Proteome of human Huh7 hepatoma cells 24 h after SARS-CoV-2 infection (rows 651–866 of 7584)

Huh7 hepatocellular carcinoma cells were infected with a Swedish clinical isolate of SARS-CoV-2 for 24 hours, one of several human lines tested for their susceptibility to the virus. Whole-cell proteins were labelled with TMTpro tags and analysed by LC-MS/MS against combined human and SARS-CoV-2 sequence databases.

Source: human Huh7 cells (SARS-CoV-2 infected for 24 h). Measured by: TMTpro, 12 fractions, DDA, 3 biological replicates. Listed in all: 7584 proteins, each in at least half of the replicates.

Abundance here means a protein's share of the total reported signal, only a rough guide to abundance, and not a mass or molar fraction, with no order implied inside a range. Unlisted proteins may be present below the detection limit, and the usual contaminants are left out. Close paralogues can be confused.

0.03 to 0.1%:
symbol	accession	protein
ABCF1	Q8NE71	ATP-binding cassette sub-family F member 1
ACAD9	Q9H845	Complex I assembly factor ACAD9, mitochondrial
ACOX1	Q15067	Peroxisomal acyl-coenzyme A oxidase 1
ACTL6A	O96019	Actin-like protein 6A
AHSA1	O95433	Activator of 90 kDa heat shock protein ATPase homolog 1
AIMP2	Q13155	Aminoacyl tRNA synthase complex-interacting multifunctional protein 2
ALCAM	Q13740	CD166 antigen
ALYREF	Q86V81	THO complex subunit 4
ANPEP	P15144	Aminopeptidase N
API5	Q9BZZ5	Apoptosis inhibitor 5
ATAD3B	Q5T9A4	ATPase family AAA domain-containing protein 3B
ATL3	Q6DD88	Atlastin-3
ATP2B1	P20020	Plasma membrane calcium-transporting ATPase 1
ATP6V1A	P38606	V-type proton ATPase catalytic subunit A
ATXN2L	Q8WWM7	Ataxin-2-like protein
BLMH	Q13867	Bleomycin hydrolase
BRIX1	Q8TDN6	Ribosome biogenesis protein BRX1 homolog
C1QBP	Q07021	Complement component 1 Q subcomponent-binding protein, mitochondrial
CAPRIN1	Q14444	Caprin-1
CDC42	P60953	Cell division control protein 42 homolog
CDK1	P06493	Cyclin-dependent kinase 1
CEMIP2	Q9UHN6	Cell surface hyaluronidase CEMIP2
CENPV	Q7Z7K6	Centromere protein V
CKB	P12277	Creatine kinase B-type
CLPX	O76031	ATP-dependent clpX-like chaperone, mitochondrial
CPNE3	O75131	Copine-3
CSTF3	Q12996	Cleavage stimulation factor subunit 3
CTNND1	O60716	Catenin delta-1
DARS2	Q6PI48	Aspartate--tRNA ligase, mitochondrial
DECR1	Q16698	2,4-dienoyl-CoA reductase [(3E)-enoyl-CoA-producing], mitochondrial
DIAPH1	O60610	Protein diaphanous homolog 1
DNMT1	P26358	DNA (cytosine-5)-methyltransferase 1
DYNLL1	P63167	Dynein light chain 1, cytoplasmic
ECPAS	Q5VYK3	Proteasome adapter and scaffold protein ECM29
EEF1D	P29692	Elongation factor 1-delta
EHHADH	Q08426	Peroxisomal bifunctional enzyme
EIF3H	O15372	Eukaryotic translation initiation factor 3 subunit H
EIF4G2	P78344	Eukaryotic translation initiation factor 4 gamma 2
ELAC2	Q9BQ52	Zinc phosphodiesterase ELAC protein 2
ERP44	Q9BS26	Endoplasmic reticulum resident protein 44
EWSR1	Q01844	RNA-binding protein EWS
EXOSC10	Q01780	Exosome complex component 10
FAM3C	Q92520	Protein FAM3C
FDFT1	P37268	Squalene synthase
GLO1	Q04760	Lactoylglutathione lyase
GLRX3	O76003	Glutaredoxin-3
GNL2	Q13823	Nucleolar GTP-binding protein 2
GOT1	P17174	Aspartate aminotransferase, cytoplasmic
GSTO1	P78417	Glutathione S-transferase omega-1
HINT1	P49773	Adenosine 5'-monophosphoramidase HINT1
HMGA1	P17096	High mobility group protein HMG-I/HMG-Y
HMGN1	P05114	Non-histone chromosomal protein HMG-14
HNRNPH3	P31942	Heterogeneous nuclear ribonucleoprotein H3
IDE	P14735	Insulin-degrading enzyme
KPNA2	P52292	Importin subunit alpha-1
LTA4H	P09960	Leukotriene A-4 hydrolase
MAPRE1	Q15691	Microtubule-associated protein RP/EB family member 1
MAT2A	P31153	S-adenosylmethionine synthase isoform type-2
MIX23	Q4VC31	Protein MIX23
MTCH2	Q9Y6C9	Mitochondrial carrier homolog 2
MTHFD1L	Q6UB35	Monofunctional C1-tetrahydrofolate synthase, mitochondrial
MYL12B	O14950	Myosin regulatory light chain 12B
NAA15	Q9BXJ9	N-alpha-acetyltransferase 15, NatA auxiliary subunit
NDUFS2	O75306	NADH dehydrogenase [ubiquinone] iron-sulfur protein 2, mitochondrial
NHERF1	O14745	Na(+)/H(+) exchange regulatory cofactor NHE-RF1
NME1	P15531	Nucleoside diphosphate kinase A
NNT	Q13423	NAD(P) transhydrogenase, mitochondrial
NSDHL	Q15738	Sterol-4-alpha-carboxylate 3-dehydrogenase, decarboxylating
NSFL1C	Q9UNZ2	NSFL1 cofactor p47
NUFIP2	Q7Z417	FMR1-interacting protein NUFIP2
NUP133	Q8WUM0	Nuclear pore complex protein Nup133
OLA1	Q9NTK5	Obg-like ATPase 1
P3H1	Q32P28	Prolyl 3-hydroxylase 1
PALS2	Q9NZW5	Protein PALS2
PCBP1	Q15365	Poly(rC)-binding protein 1
PCK2	Q16822	Phosphoenolpyruvate carboxykinase [GTP], mitochondrial
PDS5A	Q29RF7	Sister chromatid cohesion protein PDS5 homolog A
PDS5B	Q9NTI5	Sister chromatid cohesion protein PDS5 homolog B
PES1	O00541	Pescadillo homolog
PGAM1	P18669	Phosphoglycerate mutase 1
PMPCA	Q10713	Mitochondrial-processing peptidase subunit alpha
PMPCB	O75439	Mitochondrial-processing peptidase subunit beta
PNPT1	Q8TCS8	Polyribonucleotide nucleotidyltransferase 1, mitochondrial
POLR1A	O95602	DNA-directed RNA polymerase I subunit RPA1
POLR2B	P30876	DNA-directed RNA polymerase II subunit RPB2
PPIF	P30405	Peptidyl-prolyl cis-trans isomerase F, mitochondrial
PRKAR2A	P13861	cAMP-dependent protein kinase type II-alpha regulatory subunit
PSIP1	O75475	PC4 and SFRS1-interacting protein
PSMA4	P25789	Proteasome subunit alpha type-4
PSMD6	Q15008	26S proteasome non-ATPase regulatory subunit 6
RAD23B	P54727	UV excision repair protein RAD23 homolog B
RALA	P11233	Ras-related protein Ral-A
RBM28	Q9NW13	RNA-binding protein 28
RCC2	Q9P258	Protein RCC2
RDH11	Q8TC12	Retinol dehydrogenase 11
RPA1	P27694	Replication protein A 70 kDa DNA-binding subunit
RPL31	P62899	Large ribosomal subunit protein eL31
RPS12	P25398	Small ribosomal subunit protein eS12
RPS24	P62847	Small ribosomal subunit protein eS24
RPS25	P62851	Small ribosomal subunit protein eS25
RPS5	P46782	Small ribosomal subunit protein uS7
RRM1	P23921	Ribonucleoside-diphosphate reductase large subunit
RRP1B	Q14684	Ribosomal RNA processing protein 1 homolog B
SACM1L	Q9NTJ5	Phosphatidylinositol-3-phosphatase SAC1
SCARB1	Q8WTV0	Scavenger receptor class B member 1
SCFD1	Q8WVM8	Sec1 family domain-containing protein 1
SDF4	Q9BRK5	45 kDa calcium-binding protein
SDHB	P21912	Succinate dehydrogenase [ubiquinone] iron-sulfur subunit, mitochondrial
SLC25A20	O43772	Mitochondrial carnitine/acylcarnitine carrier protein
SLIRP	Q9GZT3	SRA stem-loop-interacting RNA-binding protein, mitochondrial
SMCHD1	A6NHR9	Structural maintenance of chromosomes flexible hinge domain-containing protein 1
SMU1	Q2TAY7	WD40 repeat-containing protein SMU1
SRPRA	P08240	Signal recognition particle receptor subunit alpha
SRSF9	Q13242	Serine/arginine-rich splicing factor 9
STOM	P27105	Stomatin
STOML2	Q9UJZ1	Stomatin-like protein 2, mitochondrial
SUCLG1	P53597	Succinate--CoA ligase [ADP/GDP-forming] subunit alpha, mitochondrial
SUPT6H	Q7KZ85	Transcription elongation factor SPT6
TARS1	P26639	Threonine--tRNA ligase 1, cytoplasmic
TCERG1	O14776	Transcription elongation regulator 1
TMED10	P49755	Transmembrane emp24 domain-containing protein 10
TMEM214	Q6NUQ4	Transmembrane protein 214
TRA2B	P62995	Transformer-2 protein homolog beta
TRMT10C	Q7L0Y3	tRNA methyltransferase 10 homolog C
U2SURP	O15042	U2 snRNP-associated SURP motif-containing protein
UBTF	P17480	Nucleolar transcription factor 1
UFL1	O94874	E3 UFM1-protein ligase 1
USP5	P45974	Ubiquitin carboxyl-terminal hydrolase 5
WDR12	Q9GZL7	Ribosome biogenesis protein WDR12
WDR43	Q15061	WD repeat-containing protein 43
WFS1	O76024	Wolframin
YME1L1	Q96TA2	ATP-dependent zinc metalloprotease YME1L1

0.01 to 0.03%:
symbol	accession	name
AK2	P54819	Adenylate kinase 2, mitochondrial
AK3	Q9UIJ7	GTP:AMP phosphotransferase AK3, mitochondrial
ALDH1B1	P30837	Aldehyde dehydrogenase X, mitochondrial
ALDH3A2	P51648	Aldehyde dehydrogenase family 3 member A2
AP2A1	O95782	AP-2 complex subunit alpha-1
ARF1	P84077	ADP-ribosylation factor 1
ARHGDIA	P52565	Rho GDP-dissociation inhibitor 1
ATP1B3	P54709	Sodium/potassium-transporting ATPase subunit beta-3
CAPZB	P47756	F-actin-capping protein subunit beta
CGN	Q9P2M7	Cingulin
CHCHD3	Q9NX63	MICOS complex subunit MIC19
CHERP	Q8IWX8	Calcium homeostasis endoplasmic reticulum protein
CLPTM1	O96005	Putative lipid scramblase CLPTM1
CNOT1	A5YKK6	CCR4-NOT transcription complex subunit 1
COPS2	P61201	COP9 signalosome complex subunit 2
CORO1B	Q9BR76	Coronin-1B
COX5B	P10606	Cytochrome c oxidase subunit 5B, mitochondrial
CPOX	P36551	Oxygen-dependent coproporphyrinogen-III oxidase, mitochondrial
CTNNB1	P35222	Catenin beta-1
DEK	P35659	Protein DEK
DIS3	Q9Y2L1	Exosome complex exonuclease RRP44
DNM1L	O00429	Dynamin-1-like protein
DTYMK	P23919	Thymidylate kinase
EIF2S2	P20042	Eukaryotic translation initiation factor 2 subunit 2
ERH	P84090	Enhancer of rudimentary homolog
FKBP10	Q96AY3	Peptidyl-prolyl cis-trans isomerase FKBP10
FKBP11	Q9NYL4	Peptidyl-prolyl cis-trans isomerase FKBP11
GTF3C1	Q12789	General transcription factor 3C polypeptide 1
HACD3	Q9P035	Very-long-chain (3R)-3-hydroxyacyl-CoA dehydratase 3
HELLS	Q9NRZ9	Lymphoid-specific helicase
HIBCH	Q6NVY1	3-hydroxyisobutyryl-CoA hydrolase, mitochondrial
HK2	P52789	Hexokinase-2
HMGB3	O15347	High mobility group protein B3
HNRNPUL1	Q9BUJ2	Heterogeneous nuclear ribonucleoprotein U-like protein 1
HSDL2	Q6YN16	Hydroxysteroid dehydrogenase-like protein 2
ICAM1	P05362	Intercellular adhesion molecule 1
IGF2R	P11717	Cation-independent mannose-6-phosphate receptor
LAMP2	P13473	Lysosome-associated membrane glycoprotein 2
MACF1	Q9UPN3	Microtubule-actin cross-linking factor 1, isoforms 1/2/3/4/5
MAGOH	P61326	Protein mago nashi homolog
MAN1A1	P33908	Mannosyl-oligosaccharide 1,2-alpha-mannosidase IA
MANF	P55145	Mesencephalic astrocyte-derived neurotrophic factor
MAPK1	P28482	Mitogen-activated protein kinase 1
MARCKSL1	P49006	MARCKS-related protein
MIA3	Q5JRA6	Transport and Golgi organization protein 1 homolog
MPHOSPH10	O00566	U3 small nucleolar ribonucleoprotein protein MPP10
MRPS9	P82933	Small ribosomal subunit protein uS9m
MRTO4	Q9UKD2	mRNA turnover protein 4 homolog
MTDH	Q86UE4	Protein LYRIC
MYO18A	Q92614	Unconventional myosin-XVIIIa
NADK2	Q4G0N4	NAD kinase 2, mitochondrial
NES	P48681	Nestin
NUP160	Q12769	Nuclear pore complex protein Nup160
OGDH	Q02218	2-oxoglutarate dehydrogenase complex component E1
PECR	Q9BY49	Peroxisomal trans-2-enoyl-CoA reductase
PRDX5	P30044	Peroxiredoxin-5, mitochondrial
PSMD4	P55036	26S proteasome non-ATPase regulatory subunit 4
PTGES3	Q15185	Prostaglandin E synthase 3
PTPN1	P18031	Tyrosine-protein phosphatase non-receptor type 1
PUM3	Q15397	Pumilio homolog 3
RAP1B	P61224	Ras-related protein Rap-1b
RBM3	P98179	RNA-binding protein 3
RPL30	P62888	Large ribosomal subunit protein eL30
RPL37A	P61513	Large ribosomal subunit protein eL43
SART3	Q15020	Spliceosome associated factor 3, U4/U6 recycling protein
SEC23IP	Q9Y6Y8	SEC23-interacting protein
SFXN1	Q9H9B4	Sideroflexin-1
SMARCA4	P51532	SWI/SNF-related matrix-associated actin-dependent regulator of chromatin subfamily A member 4
SNRPD1	P62314	Small nuclear ribonucleoprotein Sm D1
SQLE	Q14534	Squalene monooxygenase
SRSF7	Q16629	Serine/arginine-rich splicing factor 7
SSRP1	Q08945	FACT complex subunit SSRP1
SUB1	P53999	Activated RNA polymerase II transcriptional coactivator p15
SUCLG2	Q96I99	Succinate--CoA ligase [GDP-forming] subunit beta, mitochondrial
TFG	Q92734	Protein TFG
TJP1	Q07157	Tight junction protein 1
TM9SF4	Q92544	Transmembrane 9 superfamily member 4
TMCO1	Q9UM00	Calcium load-activated calcium channel
TMPO	P42166	Lamina-associated polypeptide 2, isoform alpha
USP7	Q93009	Ubiquitin carboxyl-terminal hydrolase 7
WDR36	Q8NI36	WD repeat-containing protein 36
YBX1	P67809	Y-box-binding protein 1
ZFR	Q96KR1	Zinc finger RNA-binding protein
ZNF326	Q5BKZ1	DBIRD complex subunit ZNF326